**Streptomyces coelicolor Subtilase-type protease inhibitor (sti1) [P61152]**

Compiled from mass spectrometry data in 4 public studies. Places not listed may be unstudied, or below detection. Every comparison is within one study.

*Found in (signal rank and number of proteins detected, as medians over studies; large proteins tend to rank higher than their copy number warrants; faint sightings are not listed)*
cultured cells: no. 770 of 1900 (4 studies, 120 to 1400)

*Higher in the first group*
mycelium of Streptomyces coelicolor M1152 from batch fermentations; 65 h vs 33 h after inoculation (after vs before phosphate depletion): 8.7× (n=3)
Streptomyces coelicolor colonies grown on SFM agar; strain 2H1I vs wild type: 4.8× (n=3)
Streptomyces coelicolor colonies grown on SFM agar; strain 9H1A vs wild type: 3.9× (n=3)

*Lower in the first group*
Streptomyces coelicolor colonies grown on SFM agar; strain 2H1A vs wild type: 1.6× (n=3)
Streptomyces coelicolor colonies grown on SFM agar; strain 9H1B vs wild type: 1.6× (n=3)
Streptomyces coelicolor A3(2) scbA deletion strains grown on solid 79NG medium; atrA overexpression vs empty vector, both in scbA deletion strain, 27 h: 2.1× (n=3)